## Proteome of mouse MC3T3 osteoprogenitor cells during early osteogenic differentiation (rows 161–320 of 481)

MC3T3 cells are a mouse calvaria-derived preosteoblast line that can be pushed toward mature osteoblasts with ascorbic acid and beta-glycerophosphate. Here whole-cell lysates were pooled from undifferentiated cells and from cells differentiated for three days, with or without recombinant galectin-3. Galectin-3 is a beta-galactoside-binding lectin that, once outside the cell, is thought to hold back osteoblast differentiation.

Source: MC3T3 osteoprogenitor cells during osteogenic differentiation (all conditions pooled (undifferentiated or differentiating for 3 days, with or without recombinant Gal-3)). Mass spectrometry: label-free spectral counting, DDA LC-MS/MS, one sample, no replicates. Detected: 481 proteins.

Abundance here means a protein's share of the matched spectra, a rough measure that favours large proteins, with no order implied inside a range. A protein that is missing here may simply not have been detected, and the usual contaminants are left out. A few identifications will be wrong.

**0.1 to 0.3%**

| symbol | protein name |
| --- | --- |
| Alyref | THO complex subunit 4 |
| Arhgdib | Rho GDP-dissociation inhibitor 2 |
| Cast | Calpastatin |
| Cct2 | T-complex protein 1 subunit beta |
| Cdc37 | Hsp90 co-chaperone Cdc37 |
| Clic1 | Chloride intracellular channel protein 1 |
| Cyb5r3 | NADH-cytochrome b5 reductase 3 |
| Fn1 | Fibronectin |
| Gars1 | Glycine--tRNA ligase |
| Glud1 | Glutamate dehydrogenase 1, mitochondrial |
| Grn | Progranulin |
| H1-0 | Histone H1.0 |
| H2bc3 | Histone H2B type 1-B |
| Hnrnpab | Heterogeneous nuclear ribonucleoprotein A/B |
| Khsrp | Far upstream element-binding protein 2 |
| Matr3 | Matrin-3 |
| Mdh1 | Malate dehydrogenase, cytoplasmic |
| Prkcsh | Glucosidase 2 subunit beta |
| Ptbp1 | Polypyrimidine tract-binding protein 1 |
| Ranbp1 | Ran-specific GTPase-activating protein |
| Rnh1 | Ribonuclease inhibitor |
| Rpl10 | Large ribosomal subunit protein uL16 |
| Rpl11 | Large ribosomal subunit protein uL5 |
| Rpl14 | Large ribosomal subunit protein eL14 |
| Rpl28 | Large ribosomal subunit protein eL28 |
| Rps10 | Small ribosomal subunit protein eS10 |
| Rps14 | Small ribosomal subunit protein uS11 |
| Rps18 | Small ribosomal subunit protein uS13 |
| Rps2 | Small ribosomal subunit protein uS5 |
| Rps20 | Small ribosomal subunit protein uS10 |
| Rps6 | Small ribosomal subunit protein eS6 |
| S100a10 | Protein S100-A10 |
| Sfpq | Splicing factor, proline- and glutamine-rich |
| Tubb4b | Tubulin beta-4B chain |
| Ube2n | Ubiquitin-conjugating enzyme E2 N |

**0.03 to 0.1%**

| gene | description |
| --- | --- |
| Acat1 | Acetyl-CoA acetyltransferase, mitochondrial |
| Actn1 | Alpha-actinin-1 |
| Anxa6 | Annexin A6 |
| Arpc4 | Actin-related protein 2/3 complex subunit 4 |
| Asph | Aspartyl/asparaginyl beta-hydroxylase |
| Atp5if1 | ATPase inhibitor, mitochondrial |
| Atp5pd | ATP synthase peripheral stalk subunit d, mitochondrial |
| Bag3 | BAG family molecular chaperone regulator 3 |
| Banf1 | Barrier-to-autointegration factor |
| Bsg | Basigin |
| Cacybp | Calcyclin-binding protein |
| Cap1 | Adenylyl cyclase-associated protein 1 |
| Capn2 | Calpain-2 catalytic subunit |
| Capzb | F-actin-capping protein subunit beta |
| Cav1 | Caveolin-1 |
| Cavin3 | Caveolae-associated protein 3 |
| Cbr2 | Carbonyl reductase [NADPH] 2 |
| Cct3 | T-complex protein 1 subunit gamma |
| Cct6a | T-complex protein 1 subunit zeta |
| Cd44 | CD44 antigen |
| Cdv3 | Protein CDV3 |
| Ckap4 | Cytoskeleton-associated protein 4 |
| Cnpy2 | Protein canopy homolog 2 |
| Col12a1 | Collagen alpha-1(XII) chain |
| Coro1b | Coronin-1B |
| Coro1c | Coronin-1C |
| Ctsd | Cathepsin D |
| Cttn | Src substrate cortactin |
| Dbnl | Drebrin-like protein |
| Ddx5 | Probable ATP-dependent RNA helicase DDX5 |
| Eci1 | Enoyl-CoA delta isomerase 1, mitochondrial |
| Eif1ax | Eukaryotic translation initiation factor 1A, X-chromosomal |
| Eif2s2 | Eukaryotic translation initiation factor 2 subunit 2 |
| Eif3j1 | Eukaryotic translation initiation factor 3 subunit J-A |
| Esd | S-formylglutathione hydrolase |
| Fabp5 | Fatty acid-binding protein 5 |
| Fau | Ubiquitin-like FUBI-ribosomal protein eS30 fusion protein |
| Fscn1 | Fascin |
| Fus | RNA-binding protein FUS |
| Gnb1 | Guanine nucleotide-binding protein G(I)/G(S)/G(T) subunit beta-1 |
| Gnb2 | Guanine nucleotide-binding protein G(I)/G(S)/G(T) subunit beta-2 |
| Gns | N-acetylglucosamine-6-sulfatase |
| Gstp1 | Glutathione S-transferase P 1 |
| Hmgb2 | High mobility group protein B2 |
| Hmgn2 | Non-histone chromosomal protein HMG-17 |
| Hnrnpa0 | Heterogeneous nuclear ribonucleoprotein A0 |
| Hnrnpc | Heterogeneous nuclear ribonucleoproteins C1/C2 |
| Hp1bp3 | Heterochromatin protein 1-binding protein 3 |
| Hsp90aa1 | Heat shock protein HSP 90-alpha |
| Hspa4 | Heat shock 70 kDa protein 4 |
| Itgb1 | Integrin beta-1 |
| Kpnb1 | Importin subunit beta-1 |
| Lmnb1 | Lamin-B1 |
| Lmo7 | LIM domain only 7 |
| Mif | Macrophage migration inhibitory factor |
| Mme | Neprilysin |
| Mtdh | Protein LYRIC |
| Myof | Myoferlin |
| Nap1l1 | Nucleosome assembly protein 1-like 1 |
| Nherf1 | Na(+)/H(+) exchange regulatory cofactor NHE-RF1 |
| Nolc1 | Nucleolar and coiled-body phosphoprotein 1 |
| Nono | Non-POU domain-containing octamer-binding protein |
| Npm3 | Nucleoplasmin-3 |
| Oat | Ornithine aminotransferase, mitochondrial |
| P4ha1 | Prolyl 4-hydroxylase subunit alpha-1 |
| Paics | Bifunctional phosphoribosylaminoimidazole carboxylase/phosphoribosylaminoimidazole succinocarboxamide synthetase |
| Pdap1 | 28 kDa heat- and acid-stable phosphoprotein |
| Pdcd5 | Programmed cell death protein 5 |
| Pdlim5 | PDZ and LIM domain protein 5 |
| Pfn1 | Profilin-1 |
| Pgls | 6-phosphogluconolactonase |
| Prdx4 | Peroxiredoxin-4 |
| Psat1 | Phosphoserine aminotransferase |
| Psma6 | Proteasome subunit alpha type-6 |
| Psmb6 | Proteasome subunit beta type-6 |
| Psmd9 | 26S proteasome non-ATPase regulatory subunit 9 |
| Rab7a | Ras-related protein Rab-7a |
| Ran | GTP-binding nuclear protein Ran |
| Rbmxl1 | RNA binding motif protein, X-linked-like-1 |
| Rdx | Radixin |
| Rhoa | Transforming protein RhoA |
| Rpl10a | Large ribosomal subunit protein uL1 |
| Rpl13a | Large ribosomal subunit protein uL13 |
| Rpl17 | Large ribosomal subunit protein uL22 |
| Rpl18a | Large ribosomal subunit protein eL20 |
| Rpl26 | Large ribosomal subunit protein uL24 |
| Rpl3 | Large ribosomal subunit protein uL3 |
| Rpl32 | Large ribosomal subunit protein eL32 |
| Rpl34 | Large ribosomal subunit protein eL34 |
| Rpl36a | Large ribosomal subunit protein eL42 |
| Rpl5 | Large ribosomal subunit protein uL18 |
| Rps13 | Small ribosomal subunit protein uS15 |
| Rps15a | Small ribosomal subunit protein uS8 |
| Rps16 | Small ribosomal subunit protein uS9 |
| Rps17 | Small ribosomal subunit protein eS17 |
| Rps25 | Small ribosomal subunit protein eS25 |
| Rps29 | Small ribosomal subunit protein uS14 |
| Rps8 | Small ribosomal subunit protein eS8 |
| S100a11 | Protein S100-A11 |
| S100a6 | Protein S100-A6 |
| Sars1 | Serine--tRNA ligase, cytoplasmic |
| Sf3b2 | Splicing factor 3B subunit 2 |
| Shmt2 | Serine hydroxymethyltransferase, mitochondrial |
| Slc25a3 | Solute carrier family 25 member 3 |
| Slc25a5 | ADP/ATP translocase 2 |
| Sptan1 | Spectrin alpha chain, non-erythrocytic 1 |
| Sptbn1 | Spectrin beta chain, non-erythrocytic 1 |
| Srrm2 | Serine/arginine repetitive matrix protein 2 |
| Srsf2 | Serine/arginine-rich splicing factor 2 |
| Srsf3 | Serine/arginine-rich splicing factor 3 |
| Srsf6 | Serine/arginine-rich splicing factor 6 |
| Tagln2 | Transgelin-2 |
| Taldo1 | Transaldolase |
| Tbca | Tubulin-specific chaperone A |
| Tgm2 | Protein-glutamine gamma-glutamyltransferase 2 |
| Tpm3 | Tropomyosin alpha-3 chain |
| Txn | Thioredoxin |
| Ubxn1 | UBX domain-containing protein 1 |
| Uqcrh | Cytochrome b-c1 complex subunit 6, mitochondrial |
| Usp5 | Ubiquitin carboxyl-terminal hydrolase 5 |
| Wdr1 | WD repeat-containing protein 1 |
| Ybx1 | Y-box-binding protein 1 |
| Ybx3 | Y-box-binding protein 3 |
| Ywhae | 14-3-3 protein epsilon |
| Ywhah | 14-3-3 protein eta |